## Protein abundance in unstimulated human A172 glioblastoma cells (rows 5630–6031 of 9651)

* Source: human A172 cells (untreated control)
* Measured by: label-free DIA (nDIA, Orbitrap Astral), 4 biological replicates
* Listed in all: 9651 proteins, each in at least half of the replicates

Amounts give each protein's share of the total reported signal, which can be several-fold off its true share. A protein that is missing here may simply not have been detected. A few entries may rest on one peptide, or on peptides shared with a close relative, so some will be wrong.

POT1 [Q9NUX5]: 14 ppm; NFKBIB [Q15653]: 14 ppm; MANBAL [Q9NQG1]: 14 ppm; F8A1 [P23610]: 14 ppm; MICALL2 [Q8IY33]: 14 ppm; PPP6R2 [O75170]: 14 ppm; PIK3CA [P42336]: 14 ppm; CRYBG3 [Q68DQ2]: 14 ppm; EEF1AKMT2 [Q5JPI9]: 14 ppm; OIP5 [O43482]: 14 ppm; PTGR1 [Q14914]: 14 ppm; PSENEN [Q9NZ42]: 14 ppm; YAE1 [Q9NRH1]: 14 ppm.
GMEB1 [Q9Y692]: 14 ppm; CADM4 [Q8NFZ8]: 14 ppm; ARHGAP29 [Q52LW3]: 14 ppm; SMG6 [Q86US8]: 14 ppm; ITGB2 [P05107]: 14 ppm; SETD1A [O15047]: 14 ppm; SELENOT [P62341]: 14 ppm; KBTBD4 [Q9NVX7]: 14 ppm; FAM168A [Q92567]: 14 ppm; QRSL1 [Q9H0R6]: 14 ppm; SETX [Q7Z333]: 14 ppm; NADSYN1 [Q6IA69]: 14 ppm; E2F4 [Q16254]: 14 ppm.
RTN4IP1 [Q8WWV3]: 14 ppm; NAA30 [Q147X3]: 14 ppm; GIGYF1 [O75420]: 14 ppm; SP3 [Q02447]: 14 ppm; NBEAL1 [Q6ZS30]: 14 ppm; BPHL [Q86WA6]: 14 ppm; ZWINT [O95229]: 14 ppm; DDX55 [Q8NHQ9]: 14 ppm; RNF123 [Q5XPI4]: 14 ppm; OSBPL2 [Q9H1P3]: 14 ppm; SHROOM3 [Q8TF72]: 14 ppm; HAUS3 [Q68CZ6]: 14 ppm; ALG10 [Q5BKT4]: 14 ppm.
SPICE1 [Q8N0Z3]: 14 ppm; TTC21B [Q7Z4L5]: 14 ppm; IQGAP2 [Q13576]: 14 ppm; CHML [P26374]: 14 ppm; EYA3 [Q99504]: 14 ppm; CCNH [P51946]: 14 ppm; TMEM9 [Q9P0T7]: 14 ppm; HINT3 [Q9NQE9]: 14 ppm; SKA3 [Q8IX90]: 14 ppm; ATP9A [O75110]: 14 ppm; NIPSNAP3B [Q9BS92]: 14 ppm; ZNF668 [Q96K58]: 14 ppm; ZNF609 [O15014]: 14 ppm.
BRPF1 [P55201]: 14 ppm; NSMCE4A [Q9NXX6]: 14 ppm; NME4 [O00746]: 14 ppm; HOXB7 [P09629]: 14 ppm; FRMD4A [Q9P2Q2]: 14 ppm; NKAP [Q8N5F7]: 14 ppm; PRTFDC1 [Q9NRG1]: 14 ppm; USP28 [Q96RU2]: 14 ppm; MBTD1 [Q05BQ5]: 14 ppm; SLC31A1 [O15431]: 14 ppm; HPS3 [Q969F9]: 14 ppm; HOMER1 [Q86YM7]: 14 ppm; TPD52L1 [Q16890]: 14 ppm.
SLIT1 [O75093]: 14 ppm; BRD9 [Q9H8M2]: 14 ppm; BLTP2 [Q14667]: 14 ppm; MPV17 [P39210]: 14 ppm; DGKZ [Q13574]: 14 ppm; PRORP [O15091]: 14 ppm; SMN1 [Q16637]: 14 ppm; CASC3 [O15234]: 14 ppm; B4GAT1 [O43505]: 14 ppm; MIS18A [Q9NYP9]: 14 ppm; DENND10 [Q8TCE6]: 14 ppm; MAPK7 [Q13164]: 14 ppm; WDR91 [A4D1P6]: 14 ppm.
SUPT7L [O94864]: 14 ppm; EXT2 [Q93063]: 14 ppm; DOK1 [Q99704]: 14 ppm; DTNBP1 [Q96EV8]: 14 ppm; EIF5A2 [Q9GZV4]: 14 ppm; KIF16B [Q96L93]: 14 ppm; CASP4 [P49662]: 14 ppm; NAB1 [Q13506]: 14 ppm; SLC25A25 [Q6KCM7]: 14 ppm; TBC1D10A [Q9BXI6]: 14 ppm; COL4A1 [P02462]: 14 ppm; SHARPIN [Q9H0F6]: 14 ppm; L1RE1 [Q9UN81]: 14 ppm.
DICER1 [Q9UPY3]: 14 ppm; AKAP10 [O43572]: 14 ppm; TSC22D2 [O75157]: 14 ppm; ELL [P55199]: 14 ppm; SRGN [P10124]: 14 ppm; APPBP2 [Q92624]: 14 ppm; UGGT2 [Q9NYU1]: 14 ppm; GASK1B [Q6UWH4]: 14 ppm; APTX [Q7Z2E3]: 14 ppm; STAG3 [Q9UJ98]: 13 ppm; PIGO [Q8TEQ8]: 13 ppm; SFXN2 [Q96NB2]: 13 ppm; RAB39B [Q96DA2]: 13 ppm.
CCDC59 [Q9P031]: 13 ppm; NPHP3 [Q7Z494]: 13 ppm; STAP2 [Q9UGK3]: 13 ppm; SMC5 [Q8IY18]: 13 ppm; PLCG2 [P16885]: 13 ppm; NAP1L5 [Q96NT1]: 13 ppm; MTMR10 [Q9NXD2]: 13 ppm; CCDC80 [Q76M96]: 13 ppm; TTC5 [Q8N0Z6]: 13 ppm; TAF4 [O00268]: 13 ppm; GET1 [O00258]: 13 ppm; TMEM120A [Q9BXJ8]: 13 ppm; PTAR1 [Q7Z6K3]: 13 ppm.
PIGU [Q9H490]: 13 ppm; DHX40 [Q8IX18]: 13 ppm; RNASEH1 [O60930]: 13 ppm; ANKRD10 [Q9NXR5]: 13 ppm; LATS1 [O95835]: 13 ppm; AP4E1 [Q9UPM8]: 13 ppm; KRT3 [P12035]: 13 ppm; HYCC1 [Q9BYI3]: 13 ppm; GMEB2 [Q9UKD1]: 13 ppm; PGPEP1 [Q9NXJ5]: 13 ppm; SLC12A7 [Q9Y666]: 13 ppm; AHDC1 [Q5TGY3]: 13 ppm; TGFB2 [P61812]: 13 ppm.
WDR41 [Q9HAD4]: 13 ppm; SNRPB [P14678]: 13 ppm; COPZ2 [Q9P299]: 13 ppm; EPB41L5 [Q9HCM4]: 13 ppm; TRAV40 [A0A0B4J280]: 13 ppm; NFRKB [Q6P4R8]: 13 ppm; NSMAF [Q92636]: 13 ppm; PYGO2 [Q9BRQ0]: 13 ppm; PIP5K1C [O60331]: 13 ppm; TEX261 [Q6UWH6]: 13 ppm; POGK [Q9P215]: 13 ppm; GRAMD1A [Q96CP6]: 13 ppm; ZBTB8OS [Q8IWT0]: 13 ppm.
RASA3 [Q14644]: 13 ppm; NCOA7 [Q8NI08]: 13 ppm; ATP11B [Q9Y2G3]: 13 ppm; COL20A1 [Q9P218]: 13 ppm; DCAF6 [Q58WW2]: 13 ppm; MBLAC2 [Q68D91]: 13 ppm; H2BC20P/H2BC19P [Q6DN03]: 13 ppm; PLEKHG3 [A1L390]: 13 ppm; FAM83D [Q9H4H8]: 13 ppm; PDPK1 [O15530]: 13 ppm; UNC93B1 [Q9H1C4]: 13 ppm; GEN1 [Q17RS7]: 13 ppm; LYN [P07948]: 13 ppm.
WASF1 [Q92558]: 13 ppm; RB1CC1 [Q8TDY2]: 13 ppm; ZFY [P08048]: 13 ppm; TRPT1 [Q86TN4]: 13 ppm; ASRGL1 [Q7L266]: 13 ppm; FGD1 [P98174]: 13 ppm; SP110 [Q9HB58]: 13 ppm; SLC25A15 [Q9Y619]: 13 ppm; SMCR8 [Q8TEV9]: 13 ppm; PLD2 [O14939]: 13 ppm; CHM [P24386]: 13 ppm; MOCS3 [O95396]: 13 ppm; DGLUCY [Q7Z3D6]: 13 ppm.
MRTFA [Q969V6]: 13 ppm; DOLK [Q9UPQ8]: 13 ppm; LIN54 [Q6MZP7]: 13 ppm; NUSAP1 [Q9BXS6]: 13 ppm; SLC19A1 [P41440]: 13 ppm; ALS2 [Q96Q42]: 13 ppm; IL1RAP [Q9NPH3]: 13 ppm; RETREG2 [Q8NC44]: 13 ppm; LMBRD1 [Q9NUN5]: 13 ppm; SLC8A1 [P32418]: 13 ppm; OSGEPL1 [Q9H4B0]: 13 ppm; PPDPF [Q9H3Y8]: 13 ppm; GGT1 [P19440]: 13 ppm.
TMEM237 [Q96Q45]: 13 ppm; NOA1 [Q8NC60]: 13 ppm; ERMP1 [Q7Z2K6]: 13 ppm; ANKRD26 [Q9UPS8]: 13 ppm; PKP4 [Q99569]: 13 ppm; PHKA1 [P46020]: 13 ppm; PRKCZ [Q05513]: 13 ppm; DERL2 [Q9GZP9]: 13 ppm; HMOX1 [P09601]: 13 ppm; DGUOK [Q16854]: 13 ppm; RELCH [Q9P260]: 13 ppm; BLOC1S3 [Q6QNY0]: 13 ppm; ACYP2 [P14621]: 13 ppm.
MIER2 [Q8N344]: 13 ppm; CLCN3 [P51790]: 13 ppm; MBTPS2 [O43462]: 13 ppm; IFT22 [Q9H7X7]: 13 ppm; PRPF18 [Q99633]: 13 ppm; CHD2 [O14647]: 13 ppm; OSBPL6 [Q9BZF3]: 13 ppm; BOLA3 [Q53S33]: 13 ppm; TAF5 [Q15542]: 13 ppm; THOC7 [Q6I9Y2]: 13 ppm; LRRC42 [Q9Y546]: 13 ppm; PCBP4 [P57723]: 13 ppm; PARP9 [Q8IXQ6]: 13 ppm.
LENG8 [Q96PV6]: 13 ppm; RPS6KA1 [Q15418]: 13 ppm; PABIR2 [Q7Z309]: 13 ppm; EPHX2 [P34913]: 13 ppm; SLC25A32 [Q9H2D1]: 13 ppm; CDH11 [P55287]: 13 ppm; EP300 [Q09472]: 13 ppm; CLASRP [Q8N2M8]: 13 ppm; NTHL1 [P78549]: 13 ppm; KLHDC10 [Q6PID8]: 13 ppm; CDC45 [O75419]: 13 ppm; TAF13 [Q15543]: 13 ppm; JUN [P05412]: 13 ppm.
SLC25A23 [Q9BV35]: 13 ppm; RAD1 [O60671]: 13 ppm; ARHGAP5 [Q13017]: 13 ppm; KANK1 [Q14678]: 13 ppm; ZDHHC5 [Q9C0B5]: 13 ppm; DHRS4 [Q9BTZ2]: 13 ppm; SEPTIN5 [Q99719]: 13 ppm; GTPBP2 [Q9BX10]: 13 ppm; KCTD9 [Q7L273]: 13 ppm; TMEM126B [Q8IUX1]: 13 ppm; SUMO3 [P55854]: 13 ppm; DHRSX [Q8N5I4]: 13 ppm; MIB1 [Q86YT6]: 13 ppm.
TFPI [P10646]: 13 ppm; BIRC2 [Q13490]: 13 ppm; DOCK2 [Q92608]: 13 ppm; HDAC8 [Q9BY41]: 13 ppm; ENPP1 [P22413]: 13 ppm; TCF12 [Q99081]: 13 ppm; PARVB [Q9HBI1]: 13 ppm; RHPN2 [Q8IUC4]: 13 ppm; MAX [P61244]: 13 ppm; MED6 [O75586]: 13 ppm; SEC14L1 [Q92503]: 13 ppm; TBC1D2B [Q9UPU7]: 13 ppm; FANCA [O15360]: 13 ppm.
SEC14L4 [Q9UDX3]: 13 ppm; PSMC3IP [Q9P2W1]: 13 ppm; WRAP53 [Q9BUR4]: 13 ppm; POMGNT1 [Q8WZA1]: 13 ppm; BLTP3B [A0JNW5]: 13 ppm; MLLT1 [Q03111]: 13 ppm; CCNDBP1 [O95273]: 13 ppm; ESS2 [Q96DF8]: 13 ppm; APLP2 [Q06481]: 13 ppm; SDHAF2 [Q9NX18]: 13 ppm; STAMBP [O95630]: 13 ppm; SYTL2 [Q9HCH5]: 13 ppm; DIP2C [Q9Y2E4]: 13 ppm.
PLAT [P00750]: 13 ppm; FUT8 [Q9BYC5]: 13 ppm; UBE2E3 [Q969T4]: 13 ppm; COQ5 [Q5HYK3]: 13 ppm; ADAM19 [Q9H013]: 13 ppm; GPSM3 [Q9Y4H4]: 13 ppm; ZMIZ1 [Q9ULJ6]: 13 ppm; ABCA2 [Q9BZC7]: 13 ppm; SH3D19 [Q5HYK7]: 13 ppm; ERCC1 [P07992]: 13 ppm; MTERF3 [Q96E29]: 13 ppm; SLC38A10 [Q9HBR0]: 13 ppm; CDK17 [Q00537]: 13 ppm.
NLRX1 [Q86UT6]: 13 ppm; SDC4 [P31431]: 13 ppm; TANC1 [Q9C0D5]: 13 ppm; TYW1 [Q9NV66]: 13 ppm; FAM8A1 [Q9UBU6]: 13 ppm; TIMM17B [O60830]: 13 ppm; CA13 [Q8N1Q1]: 13 ppm; ARL6IP6 [Q8N6S5]: 12 ppm; FARP2 [O94887]: 12 ppm; TBC1D4 [O60343]: 12 ppm; MRPS18C [Q9Y3D5]: 12 ppm; DMXL2 [Q8TDJ6]: 12 ppm; ITPKC [Q96DU7]: 12 ppm.
NME6 [O75414]: 12 ppm; ARL6 [Q9H0F7]: 12 ppm; LIMD1 [Q9UGP4]: 12 ppm; ADAM15 [Q13444]: 12 ppm; ANTXR2 [P58335]: 12 ppm; ALG9 [Q9H6U8]: 12 ppm; RREB1 [Q92766]: 12 ppm; SKP2 [Q13309]: 12 ppm; TMEM41A [Q96HV5]: 12 ppm; CEP192 [Q8TEP8]: 12 ppm; VPS8 [Q8N3P4]: 12 ppm; KIF20B [Q96Q89]: 12 ppm; FAM111B [Q6SJ93]: 12 ppm.
TTC22 [Q5TAA0]: 12 ppm; ATRAID [Q6UW56]: 12 ppm; MED9 [Q9NWA0]: 12 ppm; ATG2A [Q2TAZ0]: 12 ppm; NFKBIE [O00221]: 12 ppm; PPP1R9A [Q9ULJ8]: 12 ppm; SUFU [Q9UMX1]: 12 ppm; KNL1 [Q8NG31]: 12 ppm; FHIP2B [Q86V87]: 12 ppm; MEA1 [Q16626]: 12 ppm; CNNM4 [Q6P4Q7]: 12 ppm; ELAVL4 [P26378]: 12 ppm; SPG11 [Q96JI7]: 12 ppm.
CERCAM [Q5T4B2]: 12 ppm; MED29 [Q9NX70]: 12 ppm; RECQL5 [O94762]: 12 ppm; FBXW11 [Q9UKB1]: 12 ppm; PTPRC [P08575]: 12 ppm; DPH6 [Q7L8W6]: 12 ppm; CAMKK1 [Q8N5S9]: 12 ppm; SMTN [P53814]: 12 ppm; PDCD2 [Q16342]: 12 ppm; AP1G2 [O75843]: 12 ppm; ABLIM1 [O14639]: 12 ppm; DNAJC5 [Q9H3Z4]: 12 ppm; KLHL9 [Q9P2J3]: 12 ppm.
HCK [P08631]: 12 ppm; MT-ND4 [P03905]: 12 ppm; DTX2 [Q86UW9]: 12 ppm; PTPRS [Q13332]: 12 ppm; ZNF830 [Q96NB3]: 12 ppm; CDC25C [P30307]: 12 ppm; USP25 [Q9UHP3]: 12 ppm; NDUFB7 [P17568]: 12 ppm; MT-ATP8 [P03928]: 12 ppm; WDR76 [Q9H967]: 12 ppm; CASTOR1 [Q8WTX7]: 12 ppm; ATG12 [O94817]: 12 ppm; PDIK1L [Q8N165]: 12 ppm.
PEX13 [Q92968]: 12 ppm; REXO4 [Q9GZR2]: 12 ppm; NYNRIN [Q9P2P1]: 12 ppm; MCEE [Q96PE7]: 12 ppm; SNTA1 [Q13424]: 12 ppm; EIF4ENIF1 [Q9NRA8]: 12 ppm; SIN3B [O75182]: 12 ppm; FBXO42 [Q6P3S6]: 12 ppm; CSTPP1 [Q9H6J7]: 12 ppm; UHRF2 [Q96PU4]: 12 ppm; KRT10 [P13645]: 12 ppm; NUDT12 [Q9BQG2]: 12 ppm; CEBPZOS [A8MTT3]: 12 ppm.
IFRD1 [O00458]: 12 ppm; STK17A [Q9UEE5]: 12 ppm; DNMT3A [Q9Y6K1]: 12 ppm; LRCH1 [Q9Y2L9]: 12 ppm; ABT1 [Q9ULW3]: 12 ppm; PNMA2 [Q9UL42]: 12 ppm; DAB2IP [Q5VWQ8]: 12 ppm; KDM3A [Q9Y4C1]: 12 ppm; ITFG1 [Q8TB96]: 12 ppm; VANGL2 [Q9ULK5]: 12 ppm; HAUS1 [Q96CS2]: 12 ppm; TOP3B [O95985]: 12 ppm; PIGG [Q5H8A4]: 12 ppm.
GEMIN8 [Q9NWZ8]: 12 ppm; LRRC8C [Q8TDW0]: 12 ppm; LYSMD1 [Q96S90]: 12 ppm; MAD2L2 [Q9UI95]: 12 ppm; ERCC5 [P28715]: 12 ppm; MGRN1 [O60291]: 12 ppm; PLA2G15 [Q8NCC3]: 12 ppm; HDAC5 [Q9UQL6]: 12 ppm; SH3RF1 [Q7Z6J0]: 12 ppm; KCTD18 [Q6PI47]: 12 ppm; TMBIM6 [P55061]: 12 ppm; TYK2 [P29597]: 12 ppm; LRRC4B [Q9NT99]: 12 ppm.
NBR1 [Q14596]: 12 ppm; POMGNT2 [Q8NAT1]: 12 ppm; HDAC9 [Q9UKV0]: 12 ppm; KIAA0319L [Q8IZA0]: 12 ppm; TTF2 [Q9UNY4]: 12 ppm; NUDT10 [Q8NFP7]: 12 ppm; NCS1 [P62166]: 12 ppm; PTGR3 [Q8N4Q0]: 12 ppm; DYRK1B [Q9Y463]: 12 ppm; NGLY1 [Q96IV0]: 12 ppm; ACP5 [P13686]: 12 ppm; MEX3A [A1L020]: 12 ppm; RGS14 [O43566]: 12 ppm.
ZEB1 [P37275]: 12 ppm; SIPA1L1 [O43166]: 12 ppm; NAT1 [P18440]: 12 ppm; RASSF8 [Q8NHQ8]: 12 ppm; PTPRD [P23468]: 12 ppm; TNS2 [Q63HR2]: 12 ppm; DNTTIP1 [Q9H147]: 12 ppm; SIRT6 [Q8N6T7]: 12 ppm; LRRC1 [Q9BTT6]: 12 ppm; GNA12 [Q03113]: 12 ppm; TAPT1 [Q6NXT6]: 12 ppm; RAB5IF [Q9BUV8]: 12 ppm.